# Protein abundance in wild-type mouse cerebellum measured by data-independent acquisition (rows 1–312 of 6876)

Cerebella were taken from wild-type mice, pooling three animals per sample, and their proteins were digested and measured by label-free data-independent acquisition mass spectrometry. These animals served as controls for a mouse model of fragile X syndrome. The cerebellum is densely packed with small granule neurons and also contains heavily myelinated white matter.

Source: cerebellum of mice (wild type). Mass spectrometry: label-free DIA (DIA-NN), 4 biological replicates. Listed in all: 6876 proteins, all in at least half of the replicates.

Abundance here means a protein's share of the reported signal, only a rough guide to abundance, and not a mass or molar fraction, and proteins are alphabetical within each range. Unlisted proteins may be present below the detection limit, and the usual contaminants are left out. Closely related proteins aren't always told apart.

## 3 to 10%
• H2ax/H2ac21 Histone H2AX
• H4c1 Histone H4

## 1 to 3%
• Actb/Actg1 Actin, cytoplasmic 1
• H3-5/H3c1/H3c2/… Histone H3.3C
• Mbp Myelin basic protein
• Tuba3a/Tuba4a/Tuba1c/… Tubulin alpha-3 chain

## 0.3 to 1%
• Aldoa Fructose-bisphosphate aldolase A
• Aldoc Fructose-bisphosphate aldolase C
• Atp1a1 Sodium/potassium-transporting ATPase subunit alpha-1
• Atp1b1 Sodium/potassium-transporting ATPase subunit beta-1
• Atp4a/Atp1a3/Atp1a2/… Potassium-transporting ATPase alpha chain 1
• Atp5f1a ATP synthase F(1) complex subunit alpha, mitochondrial
• Atp5f1b ATP synthase F(1) complex catalytic subunit beta, mitochondrial
• Atp5po ATP synthase peripheral stalk subunit OSCP, mitochondrial
• Ckb Creatine kinase B-type
• Dpysl2 Dihydropyrimidinase-related protein 2
• Fabp7 Fatty acid-binding protein, brain
• Gm10358 Glyceraldehyde-3-phosphate dehydrogenase
• H1-4 Histone H1.4
• H1-5 Histone H1.5
• H2ac20/Hist2h2aa1 Histone H2A type 2-C
• H2bc14/H2bc9/H2bc18/… Histone H2B type 1-M
• Hbb-b1/Hbb-b2 Hemoglobin subunit beta-1
• Hsp90ab1 Heat shock protein HSP 90-beta
• Hspa8 Heat shock cognate 71 kDa protein
• Mdh1 Malate dehydrogenase, cytoplasmic
• Mdh2 Malate dehydrogenase, mitochondrial
• Pkm Pyruvate kinase PKM
• Plp1 Myelin proteolipid protein
• Slc1a3 Excitatory amino acid transporter 1
• Slc25a4 ADP/ATP translocase 1
• Tuba1c Tubulin alpha-1C chain
• Tuba4a Tubulin alpha-4A chain
• Tubb1/Tubb4b/Tubb5/… Tubulin beta-1 chain
• Tubb2a/Tubb2b Tubulin beta-2A chain
• Ywhaz 14-3-3 protein zeta/delta

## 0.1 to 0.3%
• Aco2 Aconitate hydratase, mitochondrial
• Acot7 Cytosolic acyl coenzyme A thioester hydrolase
• Actc1/Acta1 Actin, alpha cardiac muscle 1
• Api5 Apoptosis inhibitor 5
• Atox1 Copper transport protein ATOX1
• Atp1a2 Sodium/potassium-transporting ATPase subunit alpha-2
• Atp1a3 Sodium/potassium-transporting ATPase subunit alpha-3
• Atp1b2 Sodium/potassium-transporting ATPase subunit beta-2
• Atp2b2 Plasma membrane calcium-transporting ATPase 2
• Atp5f1c ATP synthase F(1) complex subunit gamma, mitochondrial
• Atp5if1 ATPase inhibitor, mitochondrial
• Atp5me ATP synthase F(0) complex subunit e, mitochondrial
• Atp5mf ATP synthase F(0) complex subunit f, mitochondrial
• Atp5mg ATP synthase F(0) complex subunit g, mitochondrial
• Atp5pb ATP synthase peripheral stalk subunit b, mitochondrial
• Atp5pd ATP synthase peripheral stalk subunit d, mitochondrial
• Atp6v1a V-type proton ATPase catalytic subunit A
• Atp6v1b2 V-type proton ATPase subunit B, brain isoform
• Ca8 Carbonic anhydrase-related protein
• Calb1 Calbindin
• Calb2 Calretinin
• Calm1/Calm2/Calm3 Calmodulin-1
• Calr Calreticulin
• Cfl1 Cofilin-1
• Ckmt1 Creatine kinase U-type, mitochondrial
• Cltc Clathrin heavy chain 1
• Cnp 2',3'-cyclic-nucleotide 3'-phosphodiesterase
• Cox4i1 Cytochrome c oxidase subunit 4 isoform 1, mitochondrial
• Cox5b Cytochrome c oxidase subunit 5B, mitochondrial
• Cox6b1 Cytochrome c oxidase subunit 6B1
• Cox6c Cytochrome c oxidase subunit 6C
• Cox7c Cytochrome c oxidase subunit 7C, mitochondrial
• Crmp1 Dihydropyrimidinase-related protein 1
• Cs Citrate synthase, mitochondrial
• Cycs Cytochrome c, somatic
• Dbi Acyl-CoA-binding protein
• Dlat Dihydrolipoyllysine-residue acetyltransferase component of pyruvate dehydrogenase complex, mitochondrial
• Dnm1 Dynamin-1
• Eef1a1 Elongation factor 1-alpha 1
• Eef1a2 Elongation factor 1-alpha 2
• Eno1 Alpha-enolase
• Eno2 Gamma-enolase
• Glul Glutamine synthetase
• Gnao1 Guanine nucleotide-binding protein G(o) subunit alpha
• Got2 Aspartate aminotransferase, mitochondrial
• Gpm6a Neuronal membrane glycoprotein M6-a
• H1-0 Histone H1.0
• H2bc26/H2bu2 Histone H2B type 3-B
• Hba Hemoglobin subunit alpha
• Hint1 Adenosine 5'-monophosphoramidase HINT1
• Hmgb1 High mobility group protein B1
• Hnrnpa2b1 Heterogeneous nuclear ribonucleoproteins A2/B1
• Hnrnpd Heterogeneous nuclear ribonucleoprotein D0
• Hnrnpk Heterogeneous nuclear ribonucleoprotein K
• Hnrnpu Heterogeneous nuclear ribonucleoprotein U
• Hsp90aa1 Heat shock protein HSP 90-alpha
• Hspd1 60 kDa heat shock protein, mitochondrial
• Hspe1 10 kDa heat shock protein, mitochondrial
• Idh3a Isocitrate dehydrogenase [NAD] subunit alpha, mitochondrial
• Itpr1 Inositol 1,4,5-trisphosphate-gated calcium channel ITPR1
• Ldha L-lactate dehydrogenase A chain
• Ldhb L-lactate dehydrogenase B chain
• Marcks Myristoylated alanine-rich C-kinase substrate
• Mif Macrophage migration inhibitory factor
• Mtco2 Cytochrome c oxidase subunit 2
• Ndufa4 Cytochrome c oxidase subunit NDUFA4
• Nefl Neurofilament light polypeptide
• Nptn Neuroplastin
• Pcp4 Calmodulin regulator protein PCP4
• Pebp1 Phosphatidylethanolamine-binding protein 1
• Pgam1 Phosphoglycerate mutase 1
• Pgam2/Pgam1 Phosphoglycerate mutase 2
• Pgk1 Phosphoglycerate kinase 1
• Pgk2/Pgk1 Phosphoglycerate kinase 2
• Ppia Peptidyl-prolyl cis-trans isomerase A
• Ppp3ca Protein phosphatase 3 catalytic subunit alpha
• Prdx1 Peroxiredoxin-1
• Prdx2 Peroxiredoxin-2
• Prdx5 Peroxiredoxin-5, mitochondrial
• Ptms Parathymosin
• Pvalb Parvalbumin alpha
• Rac3/Rac1 Ras-related C3 botulinum toxin substrate 3
• Ran GTP-binding nuclear protein Ran
• Rps27a Ubiquitin-ribosomal protein eS31 fusion protein
• Rtn1 Reticulon-1
• Slc25a3 Solute carrier family 25 member 3
• Slc25a5 ADP/ATP translocase 2
• Sncb Beta-synuclein
• Sptan1 Spectrin alpha chain, non-erythrocytic 1
• Srsf3 Serine/arginine-rich splicing factor 3
• Stx1b Syntaxin-1B
• Stxbp1 Syntaxin-binding protein 1
• Syp Synaptophysin
• Thy1 Thy-1 membrane glycoprotein
• Tpi1 Triosephosphate isomerase
• Tubb4a Tubulin beta-4A chain
• Tubb4b/Tubb5/Tubb2a/… Tubulin beta-4B chain
• Tubb5 Tubulin beta-5 chain
• Tubb6 Tubulin beta-6 chain
• Uchl1 Ubiquitin carboxyl-terminal hydrolase isozyme L1
• Vdac1 Non-selective voltage-gated ion channel VDAC1
• Vdac2 Non-selective voltage-gated ion channel VDAC2
• Vim Vimentin
• Ywhab 14-3-3 protein beta/alpha
• Ywhae 14-3-3 protein epsilon
• Ywhag 14-3-3 protein gamma
• Ywhah 14-3-3 protein eta
• Ywhaq 14-3-3 protein theta

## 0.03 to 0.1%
• Abat 4-aminobutyrate aminotransferase, mitochondrial
• Acat1 Acetyl-CoA acetyltransferase, mitochondrial
• Ahcyl2/Ahcyl1 Putative adenosylhomocysteinase 3
• Aldh1l1 Cytosolic 10-formyltetrahydrofolate dehydrogenase
• Amph Amphiphysin
• Anp32a Acidic leucine-rich nuclear phosphoprotein 32 family member A
• Anxa5 Annexin A5
• Ap2m1 AP-2 complex subunit mu
• Ap2s1 AP-2 complex subunit sigma
• Arf3/Arf4/Arf1/… ADP-ribosylation factor 3
• Arhgdia Rho GDP-dissociation inhibitor 1
• Atp2a2 Sarcoplasmic/endoplasmic reticulum calcium ATPase 2
• Atp5f1e ATP synthase F(1) complex subunit epsilon, mitochondrial
• Atp5mk ATP synthase F(0) complex subunit k, mitochondrial
• Atp6v0a1 V-type proton ATPase 116 kDa subunit a 1
• Atp6v1e1 V-type proton ATPase subunit E 1
• Bcas1 Breast carcinoma-amplified sequence 1 homolog
• Bin2/Bin1/Amph Bridging integrator 2
• Bsg Basigin
• Ca2 Carbonic anhydrase 2
• Cadm3 Cell adhesion molecule 3
• Camk2b Calcium/calmodulin-dependent protein kinase type II subunit beta
• Camk2d Calcium/calmodulin-dependent protein kinase type II subunit delta
• Camk4 Calcium/calmodulin-dependent protein kinase type IV
• Cbln1 Cerebellin-1
• Cend1 Cell cycle exit and neuronal differentiation protein 1
• Cmpk1 UMP-CMP kinase
• Cntn1 Contactin-1
• Cox5a Cytochrome c oxidase subunit 5A, mitochondrial
• Cox7a2 Cytochrome c oxidase subunit 7A2, mitochondrial
• Cyc1 Cytochrome c1, heme protein, mitochondrial
• Cyrib CYFIP-related Rac1 interactor B
• Daam1 Disheveled-associated activator of morphogenesis 1
• Ddah1 N(G),N(G)-dimethylarginine dimethylaminohydrolase 1
• Ddah2 Putative hydrolase DDAH2
• Dld Dihydrolipoyl dehydrogenase, mitochondrial
• Dlst Dihydrolipoyllysine-residue succinyltransferase component of 2-oxoglutarate dehydrogenase complex, mitochondrial
• Dnm3 Dynamin-3
• Dpysl3 Dihydropyrimidinase-related protein 3
• Dpysl4 Dihydropyrimidinase-related protein 4
• Dstn Destrin
• Dynll1 Dynein light chain 1, cytoplasmic
• Eef2 Elongation factor 2
• Fabp3 Fatty acid-binding protein, heart
• Fkbp1a Peptidyl-prolyl cis-trans isomerase FKBP1A
• Fmn2 Formin-2
• Fus RNA-binding protein FUS
• Gatd3 Glutamine amidotransferase-like class 1 domain-containing protein 3, mitochondrial
• Gdi1 Rab GDP dissociation inhibitor alpha
• Gfap Glial fibrillary acidic protein
• Gja1 Gap junction alpha-1 protein
• Glud1 Glutamate dehydrogenase 1, mitochondrial
• Gng12 Guanine nucleotide-binding protein G(I)/G(S)/G(O) subunit gamma-12
• Gng2 Guanine nucleotide-binding protein G(I)/G(S)/G(O) subunit gamma-2
• Got1 Aspartate aminotransferase, cytoplasmic
• Gpd1 Glycerol-3-phosphate dehydrogenase [NAD(+)], cytoplasmic
• Gpi Glucose-6-phosphate isomerase
• Gstm1 Glutathione S-transferase Mu 1
• Gstp1 Glutathione S-transferase P 1
• H1-1 Histone H1.1
• Hbb-b2 Hemoglobin subunit beta-2
• Hk1 Hexokinase-1
• Hnrnpa1 Heterogeneous nuclear ribonucleoprotein A1
• Hnrnpa3 Heterogeneous nuclear ribonucleoprotein A3
• Hnrnpc Heterogeneous nuclear ribonucleoproteins C1/C2
• Hsp90b1 Endoplasmin
• Hspa9 Stress-70 protein, mitochondrial
• Idh3b Isocitrate dehydrogenase
• Ina Alpha-internexin
• Lmnb1 Lamin-B1
• Macroh2a1 Core histone macro-H2A.1
• Mapt Microtubule-associated protein tau
• Matr3 Matrin-3
• Mtatp8 ATP synthase F(0) complex subunit 8
• Napb Beta-soluble NSF attachment protein
• Ncam1 Neural cell adhesion molecule 1
• Ndrg2 Protein NDRG2
• Ndufa13 NADH dehydrogenase [ubiquinone] 1 alpha subcomplex subunit 13
• Ndufa2 NADH dehydrogenase [ubiquinone] 1 alpha subcomplex subunit 2
• Ndufa8 NADH dehydrogenase [ubiquinone] 1 alpha subcomplex subunit 8
• Ndufc2 NADH dehydrogenase [ubiquinone] 1 subunit C2
• Ndufs1 NADH-ubiquinone oxidoreductase 75 kDa subunit, mitochondrial
• Ndufs4 NADH dehydrogenase [ubiquinone] iron-sulfur protein 4, mitochondrial
• Ndufv2 NADH dehydrogenase [ubiquinone] flavoprotein 2, mitochondrial
• Nefh Neurofilament heavy polypeptide
• Nefm Neurofilament medium polypeptide
• Nsf Vesicle-fusing ATPase
• Ogdh 2-oxoglutarate dehydrogenase complex component E1
• Oxct1 Succinyl-CoA:3-ketoacid coenzyme A transferase 1, mitochondrial
• Pacsin1 Protein kinase C and casein kinase substrate in neurons protein 1
• Park7 Parkinson disease protein 7 homolog
• Pdha1 Pyruvate dehydrogenase E1 component subunit alpha, somatic form, mitochondrial
• Pdhb Pyruvate dehydrogenase E1 component subunit beta, mitochondrial
• Pdia3 Protein disulfide-isomerase A3
• Pdxp Chronophin
• Pfkm ATP-dependent 6-phosphofructokinase, muscle type
• Pfn1 Profilin-1
• Phb1 Prohibitin 1
• Phb2 Prohibitin-2
• Phyhip Phytanoyl-CoA hydroxylase-interacting protein
• Ppp2r1a Serine/threonine-protein phosphatase 2A 65 kDa regulatory subunit A alpha isoform
• Prdx3 Thioredoxin-dependent peroxide reductase, mitochondrial
• Prdx4 Peroxiredoxin-4
• Prdx6 Peroxiredoxin-6
• Prkcg Protein kinase C gamma type
• Pura Transcriptional activator protein Pur-alpha
• Rab11b Ras-related protein Rab-11B
• Rab1a Ras-related protein Rab-1A
• Rab3a Ras-related protein Rab-3A
• Rac1 Ras-related C3 botulinum toxin substrate 1
• Rbmx RNA-binding motif protein, X chromosome
• Rpl17 Large ribosomal subunit protein uL22
• Rpl19 Large ribosomal subunit protein eL19
• Rpl27a Large ribosomal subunit protein uL15
• Rpl7 Large ribosomal subunit protein uL30
• Rplp2 Large ribosomal subunit protein P2
• Rps13 Small ribosomal subunit protein uS15
• Rps15a Small ribosomal subunit protein uS8
• Rps25 Small ribosomal subunit protein eS25
• Rps3 Small ribosomal subunit protein uS3
• Rps6 Small ribosomal subunit protein eS6
• Rps9 Small ribosomal subunit protein uS4
• Rtn3 Reticulon-3
• Sdha Succinate dehydrogenase [ubiquinone] flavoprotein subunit, mitochondrial
• Sdhb Succinate dehydrogenase [ubiquinone] iron-sulfur subunit, mitochondrial
• Septin7 Septin-7
• Septin8 Septin-8
• Sfpq Splicing factor, proline- and glutamine-rich
• Sh3gl2 Endophilin-A1
• Sirt2 NAD-dependent protein deacetylase sirtuin-2
• Slc17a7 Vesicular glutamate transporter 1
• Slc1a2 Excitatory amino acid transporter 2
• Slc1a6 Excitatory amino acid transporter 4
• Slc25a12 Electrogenic aspartate/glutamate antiporter SLC25A12, mitochondrial
• Slc4a4 Electrogenic sodium bicarbonate cotransporter 1
• Snap25 Synaptosomal-associated protein 25
• Snca Alpha-synuclein
• Sod2 Superoxide dismutase [Mn], mitochondrial
• Sptbn1 Spectrin beta chain, non-erythrocytic 1
• Srsf2 Serine/arginine-rich splicing factor 2
• Srsf7 Serine/arginine-rich splicing factor 7
• Stip1 Stress-induced-phosphoprotein 1
• Stmn2 Stathmin-2
• Sv2a Synaptic vesicle glycoprotein 2A
• Sv2b Synaptic vesicle glycoprotein 2B
• Syn1 Synapsin-1
• Syn2 Synapsin-2
• Syngr1 Synaptogyrin-1
• Syngr3 Synaptogyrin-3
• Syt2 Synaptotagmin-2
• Tagln3 Transgelin-3
• Tkt Transketolase
• Tppp Tubulin polymerization-promoting protein
• Tubb3 Tubulin beta-3 chain
• Tufm Elongation factor Tu, mitochondrial
• Txn Thioredoxin
• Uba1 Ubiquitin-like modifier-activating enzyme 1
• Ube2n Ubiquitin-conjugating enzyme E2 N
• Ube2v1/Ube2v2 Ubiquitin-conjugating enzyme E2 variant 1
• Uqcr10 Cytochrome b-c1 complex subunit 9
• Uqcrb Cytochrome b-c1 complex subunit 7
• Uqcrc1 Cytochrome b-c1 complex subunit 1, mitochondrial
• Uqcrc2 Cytochrome b-c1 complex subunit 2, mitochondrial
• Uqcrfs1 Cytochrome b-c1 complex subunit Rieske, mitochondrial
• Uqcrq Cytochrome b-c1 complex subunit 8
• Vamp3/Vamp2 Vesicle-associated membrane protein 3
• Vapa Vesicle-associated membrane protein-associated protein A
• Vsnl1 Visinin-like protein 1

Histones lead the list, which fits the very high nuclear density of the granule cell layer. Myelin basic protein and proteolipid protein rank near the top, reflecting cerebellar white matter. The Purkinje cell markers PCP4 and aldolase C (zebrin II) and the astrocyte proteins FABP7 and the glutamate transporter SLC1A3 are also prominent. Haemoglobin beta is among the abundant rows because the tissue contains blood.